**pck1 (Phosphoenolpyruvate carboxykinase (GTP)) in Danio rerio**

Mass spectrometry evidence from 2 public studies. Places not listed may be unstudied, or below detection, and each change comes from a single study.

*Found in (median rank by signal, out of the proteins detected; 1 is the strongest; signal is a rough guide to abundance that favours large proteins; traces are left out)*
liver; #1500 of 5200 (1 study)
larva; #2900 of 6000 (1 study)

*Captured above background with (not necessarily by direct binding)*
BONCAT (DBCO-agarose click) pull-downs from whole zebrafish larvae; AHA-labeled (4 mM, 48 h) vs unlabeled control: 7.9x (n=3)
BONCAT (DBCO-agarose click) pull-downs from whole zebrafish larvae; AHA-labeled (12 h, day) vs unlabeled control: quantified only in AHA day (n=3)
BONCAT (DBCO-agarose click) pull-downs from whole zebrafish larvae; AHA-labeled (12 h, night) vs unlabeled control: quantified only in AHA night (n=3)